## Metabolites in human monocyte-derived macrophages after 72 h of IFN-gamma plus LPS (M1) versus unpolarized M0

CD14+ monocytes isolated from human blood were differentiated into macrophages with M-CSF and then polarized to the pro-inflammatory M1 state with interferon-gamma and lipopolysaccharide for 72 hours. Matched M0 macrophages received M-CSF only. Cell extracts were measured by untargeted reversed-phase LC-MS in positive ion mode.

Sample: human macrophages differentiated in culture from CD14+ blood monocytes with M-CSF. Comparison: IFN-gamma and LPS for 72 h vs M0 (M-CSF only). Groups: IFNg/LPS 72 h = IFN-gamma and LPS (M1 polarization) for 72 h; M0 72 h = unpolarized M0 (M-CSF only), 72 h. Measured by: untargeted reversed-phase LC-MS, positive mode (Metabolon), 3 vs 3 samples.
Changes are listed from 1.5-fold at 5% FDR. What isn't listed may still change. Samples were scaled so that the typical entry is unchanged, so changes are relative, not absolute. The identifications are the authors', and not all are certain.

Of 391 compounds compared, 6 were higher and 3 lower in “IFNg/LPS 72 h” than in “M0 72 h”.

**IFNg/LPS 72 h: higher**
name	fold_change	replicates_agreeing
Itaconic acid	110x	3/3
Quinolinic acid	57x	3/3
3-Ureidopropionic acid	12x	3/3
Kynurenine	11x	3/3

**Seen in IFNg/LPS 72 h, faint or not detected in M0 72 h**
molecule	replicates_detected
N-Formylanthranilic acid	3/3
1-Methylnicotinamide	3/3

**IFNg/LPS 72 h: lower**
name	fold_change	replicates_agreeing
Tryptophan	61x	3/3
CDP-choline	30x	2/2

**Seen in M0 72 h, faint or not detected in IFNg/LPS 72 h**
name	replicates_detected
NMN	3/3

Itaconic acid, the ACOD1 product characteristic of LPS-activated macrophages, increases about a hundredfold. The tryptophan–kynurenine pathway is strongly engaged, with tryptophan depleted and kynurenine, N-formylanthranilic acid and quinolinic acid raised, while NMN was not detected in the stimulated cells, pointing to a reshaped NAD+ metabolism. Lower CDP-choline, an intermediate in phosphatidylcholine synthesis, suggests altered membrane lipid production.